## PFL0930w – Clathrin heavy chain in Plasmodium falciparum [Q8I5L6]

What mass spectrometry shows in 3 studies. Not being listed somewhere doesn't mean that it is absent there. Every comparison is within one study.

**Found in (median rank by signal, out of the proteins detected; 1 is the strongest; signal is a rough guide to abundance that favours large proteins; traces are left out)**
  gametocytes — #200 of 2400 (1 study)

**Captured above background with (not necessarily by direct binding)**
  clathrin heavy chain-GFP pull-down vs untagged wild-type control pull-down, in anti-GFP pull-downs from cytosol of Plasmodium falciparum 3D7-infected red blood cells: 370-fold (n=2)
  PfSAMS-GFP-BirA pull-down vs wild-type NF54 control pull-down, in streptavidin pull-downs from schizont-stage Plasmodium falciparum NF54 parasites cultured in human erythrocytes: 2.1-fold (n=3)